**NHP2-like protein 1 (SNU13) in Felis catus**

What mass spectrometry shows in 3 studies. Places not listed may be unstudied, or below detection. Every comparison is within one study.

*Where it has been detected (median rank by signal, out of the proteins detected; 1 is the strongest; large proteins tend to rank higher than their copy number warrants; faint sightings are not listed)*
renal medulla  #1200 of 2400 (1 study)
oocytes  #1400 of 3200 (1 study)
renal cortex  #1400 of 2600 (1 study)
connective tissue  #1200 of 1800 (1 study)